== Zinc finger and BTB domain-containing protein 5 (Zbtb5), Mus musculus ==

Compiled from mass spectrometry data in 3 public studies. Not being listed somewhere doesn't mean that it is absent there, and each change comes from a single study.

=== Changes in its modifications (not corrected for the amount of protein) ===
* S127 phosphorylation (Q7TQG0): ULK1/ULK2 double knockout mouse embryonic fibroblasts | HBSS starvation (1 h) vs fed DMEM, in ULK1-re-expressing cells | 1.5x lower (n=5)
* S366 phosphorylation (Q7TQG0): mouse 3T3-L1 adipocytes differentiated in culture | dexamethasone vs untreated, both insulin-stimulated | 1.7x lower (n=4)
* S366 phosphorylation (Q7TQG0): mouse Ba/F3 cells expressing FLT3-ITD with the insertion in the juxtamembrane domain | quizartinib (24 h) vs untreated | 2x higher (n=4)